**Protein phosphatase, Mg2+/Mn2+ dependent, 1D (Ppm1d) in Rattus norvegicus**

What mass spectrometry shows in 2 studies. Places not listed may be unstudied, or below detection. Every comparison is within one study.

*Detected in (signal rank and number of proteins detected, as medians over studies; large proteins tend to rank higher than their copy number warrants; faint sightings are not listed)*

  heart primordium [no. 4400 of 7200 (1 study)]

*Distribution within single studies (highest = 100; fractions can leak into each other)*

  fractions of INS-1E cells: nucleus 100, whole 6, membranes 3

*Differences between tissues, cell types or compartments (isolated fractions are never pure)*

  nucleus vs total lysate [Rattus norvegicus INS-1E cells]: 17x higher (n=3)